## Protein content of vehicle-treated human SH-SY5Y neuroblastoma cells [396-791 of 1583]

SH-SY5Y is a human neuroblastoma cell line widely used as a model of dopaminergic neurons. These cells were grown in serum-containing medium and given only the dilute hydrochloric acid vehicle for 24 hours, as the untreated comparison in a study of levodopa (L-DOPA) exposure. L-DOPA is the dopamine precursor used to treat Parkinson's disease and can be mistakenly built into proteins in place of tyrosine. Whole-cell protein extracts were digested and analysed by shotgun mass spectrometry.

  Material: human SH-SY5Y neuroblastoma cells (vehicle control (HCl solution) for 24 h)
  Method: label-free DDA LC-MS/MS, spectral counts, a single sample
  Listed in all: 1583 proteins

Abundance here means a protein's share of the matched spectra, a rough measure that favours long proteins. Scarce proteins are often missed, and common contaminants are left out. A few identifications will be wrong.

Acidic leucine-rich nuclear phosphoprotein 32 family member A (ANP32A): 0.067%; Cytochrome b-c1 complex subunit 1, mitochondrial (UQCRC1): 0.067%; Splicing factor U2AF 65 kDa subunit (U2AF2): 0.067%; 14-3-3 protein beta/alpha (YWHAB): 0.067%; Splicing factor 3A subunit 3 (SF3A3): 0.067%; Vigilin (HDLBP): 0.067%; Eukaryotic translation initiation factor 2 subunit 3 (EIF2S3): 0.067%; AP-2 complex subunit alpha-2 (AP2A2): 0.067%; Kinesin heavy chain isoform 5C (KIF5C): 0.067%; 14-3-3 protein zeta/delta (YWHAZ): 0.067%; Rab GDP dissociation inhibitor beta (GDI2): 0.067%; Cation-independent mannose-6-phosphate receptor (IGF2R): 0.067%; Tripeptidyl-peptidase 2 (TPP2): 0.067%.
GMP synthase [glutamine-hydrolyzing] (GMPS): 0.067%; Histone-binding protein RBBP4 (RBBP4): 0.067%; Nuclear migration protein nudC (NUDC): 0.067%; Estradiol 17-beta-dehydrogenase 11 (HSD17B11): 0.067%; ATP-binding cassette sub-family F member 1 (ABCF1): 0.067%; HEAT repeat-containing protein 1 (HEATR1): 0.067%; Coatomer subunit beta' (COPB2): 0.067%; NAD-dependent malic enzyme, mitochondrial (ME2): 0.067%; Asparagine synthetase [glutamine-hydrolyzing] (ASNS): 0.067%; N(G),N(G)-dimethylarginine dimethylaminohydrolase 1 (DDAH1): 0.067%; Gamma-enolase (ENO2): 0.067%; Prolyl endopeptidase (PREP): 0.067%; Dynamin-2 (DNM2): 0.067%.
Tubulin-specific chaperone D (TBCD): 0.067%; Cytoplasmic FMR1-interacting protein 1 (CYFIP1): 0.067%; 26S proteasome regulatory subunit 10B (PSMC6): 0.067%; Aspartate aminotransferase, mitochondrial (GOT2): 0.067%; Dihydropyrimidinase-related protein 1 (CRMP1): 0.067%; Aldehyde dehydrogenase, mitochondrial (ALDH2): 0.067%; Flap endonuclease 1 (FEN1): 0.061%; Peroxiredoxin-4 (PRDX4): 0.061%; Delta-1-pyrroline-5-carboxylate synthase (ALDH18A1): 0.061%; Heterogeneous nuclear ribonucleoprotein Q (SYNCRIP): 0.061%; DNA repair protein RAD50 (RAD50): 0.061%; Proteasome activator complex subunit 1 (PSME1): 0.061%; 3-ketoacyl-CoA thiolase, mitochondrial (ACAA2): 0.061%.
Glutaminase kidney isoform, mitochondrial (GLS): 0.061%; General vesicular transport factor p115 (USO1): 0.061%; Guanine nucleotide-binding protein G(i) subunit alpha-3 (GNAI3): 0.061%; Proliferating cell nuclear antigen (PCNA): 0.061%; Dihydropyrimidinase-related protein 4 (DPYSL4): 0.061%; Myristoylated alanine-rich C-kinase substrate (MARCKS): 0.061%; Large ribosomal subunit protein uL6 (RPL9): 0.061%; Malate dehydrogenase, cytoplasmic (MDH1): 0.061%; Ubiquitin-conjugating enzyme E2 N (UBE2N): 0.061%; N-alpha-acetyltransferase 15, NatA auxiliary subunit (NAA15): 0.061%; Leucine-rich repeat-containing protein 47 (LRRC47): 0.061%; Secernin-1 (SCRN1): 0.061%; Transforming protein RhoA (RHOA): 0.061%.
Structural maintenance of chromosomes protein 4 (SMC4): 0.061%; Non-selective voltage-gated ion channel VDAC2 (VDAC2): 0.061%; Mitochondrial import receptor subunit TOM70 (TOMM70): 0.061%; Solute carrier family 53 member 1 (XPR1): 0.061%; Eukaryotic translation initiation factor 4 gamma 2 (EIF4G2): 0.061%; Calponin-3 (CNN3): 0.061%; Phosphoenolpyruvate carboxykinase [GTP], mitochondrial (PCK2): 0.061%; Nuclear pore membrane glycoprotein 210 (NUP210): 0.061%; Cytoskeleton-associated protein 5 (CKAP5): 0.061%; Endoplasmic reticulum transmembrane helix translocase (ATP13A1): 0.061%; Ataxin-10 (ATXN10): 0.061%; Large ribosomal subunit protein P2 (RPLP2): 0.061%; High mobility group protein B2 (HMGB2): 0.061%.
26S proteasome regulatory subunit 4 (PSMC1): 0.061%; Multifunctional procollagen lysine hydroxylase and glycosyltransferase LH3 (PLOD3): 0.061%; Signal recognition particle subunit SRP72 (SRP72): 0.061%; CTP synthase 1 (CTPS1): 0.061%; Cytochrome b-c1 complex subunit 2, mitochondrial (UQCRC2): 0.061%; V-type proton ATPase catalytic subunit A (ATP6V1A): 0.061%; Small ribosomal subunit protein uS4 (RPS9): 0.061%; DNA mismatch repair protein Msh6 (MSH6): 0.061%; Peroxiredoxin-5, mitochondrial (PRDX5): 0.061%; RNA-binding protein FUS (FUS): 0.061%; Drebrin-like protein (DBNL): 0.061%; Exportin-5 (XPO5): 0.061%; Vacuolar protein sorting-associated protein 35 (VPS35): 0.061%.
Importin-9 (IPO9): 0.061%; PAT complex subunit CCDC47 (CCDC47): 0.061%; Heterogeneous nuclear ribonucleoprotein U-like protein 2 (HNRNPUL2): 0.061%; RNA-binding protein 4 (RBM4): 0.061%; Structural maintenance of chromosomes protein 1A (SMC1A): 0.061%; Glutamine--fructose-6-phosphate aminotransferase [isomerizing] 1 (GFPT1): 0.061%; Cytosolic acyl coenzyme A thioester hydrolase (ACOT7): 0.061%; Large ribosomal subunit protein uL18 (RPL5): 0.061%; Proteasome subunit alpha type-6 (PSMA6): 0.061%; Lactoylglutathione lyase (GLO1): 0.061%; Importin subunit alpha-1 (KPNA2): 0.061%; RNA cytosine C(5)-methyltransferase NSUN2 (NSUN2): 0.061%; Endoplasmic reticulum resident protein 29 (ERP29): 0.061%.
Eukaryotic translation initiation factor 2 subunit 1 (EIF2S1): 0.061%; Glucose-6-phosphate 1-dehydrogenase (G6PD): 0.056%; Reticulon-4 (RTN4): 0.056%; Vesicle-associated membrane protein-associated protein A (VAPA): 0.056%; 26S proteasome non-ATPase regulatory subunit 7 (PSMD7): 0.056%; Pyrroline-5-carboxylate reductase 1, mitochondrial (PYCR1): 0.056%; rRNA 2'-O-methyltransferase fibrillarin (FBL): 0.056%; Tubulin-specific chaperone A (TBCA): 0.056%; Chromobox protein homolog 3 (CBX3): 0.056%; Heterogeneous nuclear ribonucleoprotein D-like (HNRNPDL): 0.056%; Ataxin-2-like protein (ATXN2L): 0.056%; Reticulocalbin-2 (RCN2): 0.056%; Small nuclear ribonucleoprotein Sm D2 (SNRPD2): 0.056%.
Small ribosomal subunit protein eS8 (RPS8): 0.056%; Myosin light polypeptide 6 (MYL6): 0.056%; Tissue factor pathway inhibitor 2 (TFPI2): 0.056%; ATP synthase peripheral stalk subunit OSCP, mitochondrial (ATP5PO): 0.056%; DnaJ homolog subfamily A member 1 (DNAJA1): 0.056%; Elongation factor 1-delta (EEF1D): 0.056%; Large ribosomal subunit protein uL16 (RPL10): 0.056%; Proteasome subunit alpha type-1 (PSMA1): 0.056%; Perilipin-3 (PLIN3): 0.056%; Histidine--tRNA ligase, cytoplasmic (HARS1): 0.056%; Protein SET (SET): 0.056%; Pyruvate dehydrogenase E1 component subunit beta, mitochondrial (PDHB): 0.056%; Glycogen phosphorylase, brain form (PYGB): 0.056%.
Pinin (PNN): 0.056%; Cleavage and polyadenylation specificity factor subunit 6 (CPSF6): 0.056%; Reticulocalbin-1 (RCN1): 0.056%; Mannosyl-oligosaccharide glucosidase (MOGS): 0.056%; TAR DNA-binding protein 43 (TARDBP): 0.056%; Coatomer subunit delta (ARCN1): 0.056%; Exosome RNA helicase MTR4 (MTREX): 0.056%; Phosphatidylethanolamine-binding protein 1 (PEBP1): 0.056%; Non-selective voltage-gated ion channel VDAC1 (VDAC1): 0.056%; Eukaryotic translation initiation factor 3 subunit F (EIF3F): 0.056%; Chloride intracellular channel protein 1 (CLIC1): 0.056%; Prothymosin alpha (PTMA): 0.056%; Retinol-binding protein 1 (RBP1): 0.056%.
RNA-binding protein 14 (RBM14): 0.056%; 2',3'-cyclic-nucleotide 3'-phosphodiesterase (CNP): 0.056%; Medium-chain specific acyl-CoA dehydrogenase, mitochondrial (ACADM): 0.056%; Integrin alpha-2 (ITGA2): 0.056%; Protein arginine N-methyltransferase 1 (PRMT1): 0.056%; Histone deacetylase 2 (HDAC2): 0.056%; Importin-4 (IPO4): 0.056%; Proteasome adapter and scaffold protein ECM29 (ECPAS): 0.056%; Mitochondrial 2-oxoglutarate/malate carrier protein (SLC25A11): 0.056%; Large ribosomal subunit protein eL8 (RPL7A): 0.056%; Ubiquitin carboxyl-terminal hydrolase 14 (USP14): 0.056%; Carnitine O-palmitoyltransferase 1, liver isoform (CPT1A): 0.056%; Large proline-rich protein BAG6 (BAG6): 0.056%.
Myelin expression factor 2 (MYEF2): 0.056%; Dedicator of cytokinesis protein 7 (DOCK7): 0.056%; Protein transport protein Sec23B (SEC23B): 0.056%; ELAV-like protein 4 (ELAVL4): 0.056%; Lysine--tRNA ligase (KARS1): 0.056%; Stathmin (STMN1): 0.056%; Electron transfer flavoprotein subunit alpha, mitochondrial (ETFA): 0.056%; Phosphoribosylformylglycinamidine synthase (PFAS): 0.056%; Cysteine--tRNA ligase, cytoplasmic (CARS1): 0.056%; Dynactin subunit 2 (DCTN2): 0.05%; Histone H1.5 (H1-5): 0.05%; Complement component 1 Q subcomponent-binding protein, mitochondrial (C1QBP): 0.05%; Rho GTPase-activating protein 1 (ARHGAP1): 0.05%.
Single-stranded DNA-binding protein, mitochondrial (SSBP1): 0.05%; Large ribosomal subunit protein eL15 (RPL15): 0.05%; Emerin (EMD): 0.05%; Adenosine 5'-monophosphoramidase HINT1 (HINT1): 0.05%; Cytoplasmic dynein 1 intermediate chain 2 (DYNC1I2): 0.05%; Small ribosomal subunit protein eS17 (RPS17): 0.05%; Ribonuclease inhibitor (RNH1): 0.05%; Diablo IAP-binding mitochondrial protein (DIABLO): 0.05%; eIF5-mimic protein 2 (BZW1): 0.05%; Serine/arginine-rich splicing factor 7 (SRSF7): 0.05%; Microtubule-associated protein RP/EB family member 1 (MAPRE1): 0.05%; Testin (TES): 0.05%; Cleavage and polyadenylation specificity factor subunit 7 (CPSF7): 0.05%.
RNA cytidine acetyltransferase (NAT10): 0.05%; Clathrin light chain A (CLTA): 0.05%; Alpha-aminoadipic semialdehyde dehydrogenase (ALDH7A1): 0.05%; Very long-chain specific acyl-CoA dehydrogenase, mitochondrial (ACADVL): 0.05%; Actin-related protein 2 (ACTR2): 0.05%; Tubulin beta-4A chain (TUBB4A): 0.05%; Septin-7 (SEPTIN7): 0.05%; Hepatoma-derived growth factor-related protein 2 (HDGFL2): 0.05%; Histone H1.4 (H1-4): 0.05%; Serine/arginine-rich splicing factor 9 (SRSF9): 0.05%; Large ribosomal subunit protein uL22 (RPL17): 0.05%; ATP synthase peripheral stalk subunit b, mitochondrial (ATP5PB): 0.05%; Transmembrane emp24 domain-containing protein 10 (TMED10): 0.05%.
Alpha-centractin (ACTR1A): 0.05%; Casein kinase II subunit alpha (CSNK2A1): 0.05%; Large ribosomal subunit protein eL18 (RPL18): 0.05%; Eukaryotic peptide chain release factor subunit 1 (ETF1): 0.05%; Serine/threonine-protein kinase OSR1 (OXSR1): 0.05%; E3 SUMO-protein ligase RanBP2 (RANBP2): 0.05%; Transportin-1 (TNPO1): 0.05%; Core histone macro-H2A.2 (MACROH2A2): 0.05%; Alkyldihydroxyacetonephosphate synthase, peroxisomal (AGPS): 0.05%; Phosphoserine aminotransferase (PSAT1): 0.05%; Polyadenylate-binding protein 4 (PABPC4): 0.05%; Cold shock domain-containing protein E1 (CSDE1): 0.05%; Serine/threonine-protein phosphatase 2A catalytic subunit alpha isoform (PPP2CA): 0.05%.
Ubiquitin carboxyl-terminal hydrolase 7 (USP7): 0.05%; Coronin-1C (CORO1C): 0.05%; Peroxiredoxin-2 (PRDX2): 0.05%; Platelet-activating factor acetylhydrolase IB subunit beta (PAFAH1B1): 0.05%; Protein phosphatase 1G (PPM1G): 0.05%; Mitochondrial proton/calcium exchanger protein (LETM1): 0.05%; F-actin-capping protein subunit beta (CAPZB): 0.05%; Coatomer subunit gamma-1 (COPG1): 0.05%; ATP-dependent RNA helicase DHX30 (DHX30): 0.05%; Flotillin-2 (FLOT2): 0.05%; ATP-dependent DNA helicase Q1 (RECQL): 0.05%; ATP synthase F(1) complex subunit gamma, mitochondrial (ATP5F1C): 0.05%; Cellular retinoic acid-binding protein 1 (CRABP1): 0.05%.
Acetyl-CoA acetyltransferase, mitochondrial (ACAT1): 0.05%; Cathepsin B (CTSB): 0.05%; Proteasome subunit alpha type-7 (PSMA7): 0.05%; AP-3 complex subunit delta-1 (AP3D1): 0.05%; Small ribosomal subunit protein uS7 (RPS5): 0.05%; Large ribosomal subunit protein uL2 (RPL8): 0.05%; Small ribosomal subunit protein uS9 (RPS16): 0.05%; RRP12-like protein (RRP12): 0.05%; Zyxin (ZYX): 0.05%; ADP-ribosylation factor 4 (ARF4): 0.045%; 26S proteasome non-ATPase regulatory subunit 12 (PSMD12): 0.045%; RNA-binding protein 25 (RBM25): 0.045%; Deoxyuridine 5'-triphosphate nucleotidohydrolase, mitochondrial (DUT): 0.045%.
Succinate dehydrogenase [ubiquinone] flavoprotein subunit, mitochondrial (SDHA): 0.045%; Activator of 90 kDa heat shock protein ATPase homolog 1 (AHSA1): 0.045%; Transcription elongation factor A protein 1 (TCEA1): 0.045%; Transcription elongation regulator 1 (TCERG1): 0.045%; Cytochrome c oxidase subunit 4 isoform 1, mitochondrial (COX4I1): 0.045%; Twinfilin-2 (TWF2): 0.045%; Synaptobrevin homolog YKT6 (YKT6): 0.045%; NADH dehydrogenase [ubiquinone] iron-sulfur protein 2, mitochondrial (NDUFS2): 0.045%; Glutathione S-transferase Mu 3 (GSTM3): 0.045%; Aldo-keto reductase family 1 member B1 (AKR1B1): 0.045%; Cell division control protein 42 homolog (CDC42): 0.045%; Melanoma-associated antigen D2 (MAGED2): 0.045%; Ubiquitin carboxyl-terminal hydrolase 9X (USP9X): 0.045%.
ADP-ribosylation factor-like protein 8A (ARL8A): 0.045%; Tubulin beta-2B chain (TUBB2B): 0.045%; Ras-related protein Rap-1b (RAP1B): 0.045%; Heterogeneous nuclear ribonucleoprotein A0 (HNRNPA0): 0.045%; Phosphoribosyl pyrophosphate synthase-associated protein 2 (PRPSAP2): 0.045%; Myosin regulatory light chain 12A (MYL12A): 0.045%; 26S proteasome non-ATPase regulatory subunit 8 (PSMD8): 0.045%; Cysteine-rich protein 2 (CRIP2): 0.045%; Small ribosomal subunit protein uS11 (RPS14): 0.045%; Large ribosomal subunit protein uL23 (RPL23A): 0.045%; Small ribosomal subunit protein eS6 (RPS6): 0.045%; Large ribosomal subunit protein eL38 (RPL38): 0.045%; Large ribosomal subunit protein eL20 (RPL18A): 0.045%.
Splicing factor 1 (SF1): 0.045%; ELAV-like protein 1 (ELAVL1): 0.045%; Saccharopine dehydrogenase-like oxidoreductase (SCCPDH): 0.045%; Proteasome subunit beta type-7 (PSMB7): 0.045%; Paired mesoderm homeobox protein 2B (PHOX2B): 0.045%; Acidic leucine-rich nuclear phosphoprotein 32 family member E (ANP32E): 0.045%; Translocation protein SEC63 homolog (SEC63): 0.045%; Small ribosomal subunit protein uS13 (RPS18): 0.045%; Phenylalanine--tRNA ligase alpha subunit (FARSA): 0.045%; Serrate RNA effector molecule homolog (SRRT): 0.045%; Elongation factor G, mitochondrial (GFM1): 0.045%; Nucleolar transcription factor 1 (UBTF): 0.045%; Amino acid transporter heavy chain SLC3A2 (SLC3A2): 0.045%.
Nucleobindin-2 (NUCB2): 0.045%; RNA-binding protein FXR1 (FXR1): 0.045%; Serine/arginine repetitive matrix protein 2 (SRRM2): 0.045%; Protein RCC2 (RCC2): 0.045%; Obg-like ATPase 1 (OLA1): 0.045%; Aminopeptidase B (RNPEP): 0.045%; Rho GTPase-activating protein 36 (ARHGAP36): 0.045%; RNA-binding protein 39 (RBM39): 0.045%; Serine/arginine-rich splicing factor 6 (SRSF6): 0.045%; Succinyl-CoA:3-ketoacid coenzyme A transferase 1, mitochondrial (OXCT1): 0.045%; Replication protein A 70 kDa DNA-binding subunit (RPA1): 0.045%; KH domain-containing, RNA-binding, signal transduction-associated protein 1 (KHDRBS1): 0.045%; V-type proton ATPase subunit B, brain isoform (ATP6V1B2): 0.045%.
Leukotriene A-4 hydrolase (LTA4H): 0.045%; NADH-cytochrome b5 reductase 3 (CYB5R3): 0.045%; Glutaredoxin-3 (GLRX3): 0.045%; Mitotic checkpoint protein BUB3 (BUB3): 0.045%; Isocitrate dehydrogenase [NADP] cytoplasmic (IDH1): 0.045%; Poly(rC)-binding protein 2 (PCBP2): 0.045%; Radixin (RDX): 0.045%; tRNA methyltransferase 10 homolog C (TRMT10C): 0.045%; Large ribosomal subunit protein eL27 (RPL27): 0.045%; Transcription factor BTF3 (BTF3): 0.045%; RNA transcription, translation and transport factor protein (RTRAF): 0.045%; Actin-related protein 2/3 complex subunit 1B (ARPC1B): 0.045%; Ras-related protein Rab-11B (RAB11B): 0.045%.
Galanin peptides (GAL): 0.045%; Putative RNA-binding protein Luc7-like 2 (LUC7L2): 0.045%; Small ribosomal subunit protein eS24 (RPS24): 0.045%; Poly(U)-binding-splicing factor PUF60 (PUF60): 0.045%; SUMO-activating enzyme subunit 1 (SAE1): 0.045%; Xaa-Pro aminopeptidase 1 (XPNPEP1): 0.045%; Cytosolic non-specific dipeptidase (CNDP2): 0.045%; Nuclear pore complex protein Nup133 (NUP133): 0.045%; Ras-related protein Rab-21 (RAB21): 0.039%; Small ribosomal subunit protein eS7 (RPS7): 0.039%; Large ribosomal subunit protein uL14 (RPL23): 0.039%; Ubiquitin-conjugating enzyme E2 L3 (UBE2L3): 0.039%; Platelet-activating factor acetylhydrolase IB subunit alpha1 (PAFAH1B3): 0.039%.
Histone H1.10 (H1-10): 0.039%; Isochorismatase domain-containing protein 1 (ISOC1): 0.039%; Hsp90 co-chaperone Cdc37 (CDC37): 0.039%; COP9 signalosome complex subunit 5 (COPS5): 0.039%; Torsin-1A-interacting protein 2 (TOR1AIP2): 0.039%; Proline-, glutamic acid- and leucine-rich protein 1 (PELP1): 0.039%; E3 ubiquitin-protein ligase UBR4 (UBR4): 0.039%; Protein S100-A11 (S100A11): 0.039%; CCAAT/enhancer-binding protein zeta (CEBPZ): 0.039%; Cytochrome c (CYCS): 0.039%; Large ribosomal subunit protein eL21 (RPL21): 0.039%; Guanine nucleotide-binding protein subunit alpha-11 (GNA11): 0.039%; Platelet-activating factor acetylhydrolase IB subunit alpha2 (PAFAH1B2): 0.039%.
Nucleoside diphosphate kinase A (NME1): 0.039%; Large ribosomal subunit protein uL1 (RPL10A): 0.039%; Small ribosomal subunit protein uS15 (RPS13): 0.039%; Ribose-phosphate pyrophosphokinase 1 (PRPS1): 0.039%; Coronin-7 (CORO7): 0.039%; Eukaryotic translation initiation factor 6 (EIF6): 0.039%; NHP2-like protein 1 (SNU13): 0.039%; Protein transport protein Sec24C (SEC24C): 0.039%; Large ribosomal subunit protein bL12m (MRPL12): 0.039%; Ran-specific GTPase-activating protein (RANBP1): 0.039%; Neural cell adhesion molecule L1 (L1CAM): 0.039%; Proteasome subunit beta type-5 (PSMB5): 0.039%; Eukaryotic translation initiation factor 2 subunit 2 (EIF2S2): 0.039%.
Superoxide dismutase [Cu-Zn] (SOD1): 0.039%; Glutamine amidotransferase-like class 1 domain-containing protein 3, mitochondrial (GATD3): 0.039%; Dihydropteridine reductase (QDPR): 0.039%; Nuclear pore complex protein Nup155 (NUP155): 0.039%; DnaJ homolog subfamily A member 2 (DNAJA2): 0.039%; Cytoplasmic dynein 1 light intermediate chain 2 (DYNC1LI2): 0.039%; Ras GTPase-activating protein-binding protein 2 (G3BP2): 0.039%; Serine/arginine-rich splicing factor 5 (SRSF5): 0.039%; Sideroflexin-3 (SFXN3): 0.039%; Ras-related protein Rab-10 (RAB10): 0.039%; Heterogeneous nuclear ribonucleoprotein F (HNRNPF): 0.039%; ATP-dependent RNA helicase DDX39A (DDX39A): 0.039%; U1 small nuclear ribonucleoprotein 70 kDa (SNRNP70): 0.039%.
Probable ATP-dependent RNA helicase DDX6 (DDX6): 0.039%; Dihydrolipoyllysine-residue acetyltransferase component of pyruvate dehydrogenase complex, mitochondrial (DLAT): 0.039%; Transmembrane emp24 domain-containing protein 2 (TMED2): 0.039%; Fatty acid-binding protein 5 (FABP5): 0.039%; UBX domain-containing protein 1 (UBXN1): 0.039%; Protein RRP5 homolog (PDCD11): 0.039%; Major vault protein (MVP): 0.039%; Nucleolar and coiled-body phosphoprotein 1 (NOLC1): 0.039%; Condensin complex subunit 1 (NCAPD2): 0.039%; Aspartate--tRNA ligase, mitochondrial (DARS2): 0.039%; Inositol-3-phosphate synthase 1 (ISYNA1): 0.039%; Monofunctional C1-tetrahydrofolate synthase, mitochondrial (MTHFD1L): 0.039%; Eukaryotic translation initiation factor 3 subunit M (EIF3M): 0.039%.
Protein LYRIC (MTDH): 0.039%; Cytoglobin (CYGB): 0.039%; Heterogeneous nuclear ribonucleoprotein U-like protein 1 (HNRNPUL1): 0.039%; Ribosome biogenesis protein WDR12 (WDR12): 0.039%; Small ribosomal subunit protein uS17 (RPS11): 0.039%; Small ribosomal subunit protein uS8 (RPS15A): 0.039%; Proteasome activator complex subunit 3 (PSME3): 0.039%; Host cell factor 1 (HCFC1): 0.039%; Small ribosomal subunit protein eS10 (RPS10): 0.039%; Small ribosomal subunit protein eS19 (RPS19): 0.039%; Cleavage stimulation factor subunit 2 (CSTF2): 0.039%; Small nuclear ribonucleoprotein-associated proteins B and B' (SNRPB): 0.039%; cAMP-dependent protein kinase type II-alpha regulatory subunit (PRKAR2A): 0.039%.
U2 small nuclear ribonucleoprotein A' (SNRPA1): 0.039%; Calpain small subunit 1 (CAPNS1): 0.039%; Transferrin receptor protein 1 (TFRC): 0.039%; Small glutamine-rich tetratricopeptide repeat-containing protein alpha (SGTA): 0.039%; ATPase GET3 (GET3): 0.039%; Kinesin light chain 2 (KLC2): 0.039%; 14-3-3 protein eta (YWHAH): 0.039%; ADP/ATP translocase 3 (SLC25A6): 0.039%; 5'-3' exoribonuclease 2 (XRN2): 0.039%; Regulator of nonsense transcripts 1 (UPF1): 0.039%; Signal recognition particle subunit SRP68 (SRP68): 0.039%; Enoyl-CoA hydratase, mitochondrial (ECHS1): 0.039%; S-adenosylmethionine synthase isoform type-2 (MAT2A): 0.039%.
Transaldolase (TALDO1): 0.039%; Transportin-3 (TNPO3): 0.039%; DnaJ homolog subfamily B member 11 (DNAJB11): 0.039%; ATP-dependent RNA helicase DDX18 (DDX18): 0.039%; Apoptosis inhibitor 5 (API5): 0.039%; Cell division cycle 5-like protein (CDC5L): 0.039%; Inorganic pyrophosphatase (PPA1): 0.039%; Dolichyl-diphosphooligosaccharide--protein glycosyltransferase 48 kDa subunit (DDOST): 0.039%; ATP-dependent 6-phosphofructokinase, muscle type (PFKM): 0.039%; Eukaryotic translation initiation factor 4B (EIF4B): 0.039%; Acylamino-acid-releasing enzyme (APEH): 0.039%; Inosine-5'-monophosphate dehydrogenase 2 (IMPDH2): 0.039%; Pyruvate dehydrogenase E1 component subunit alpha, somatic form, mitochondrial (PDHA1): 0.039%.
CAAX prenyl protease 1 homolog (ZMPSTE24): 0.039%; Ubiquitin-like modifier-activating enzyme 6 (UBA6): 0.039%; Protein SON (SON): 0.039%; Sphingosine-1-phosphate lyase 1 (SGPL1): 0.033%; E3 ubiquitin-protein ligase CHIP (STUB1): 0.033%; Unconventional myosin-VI (MYO6): 0.033%.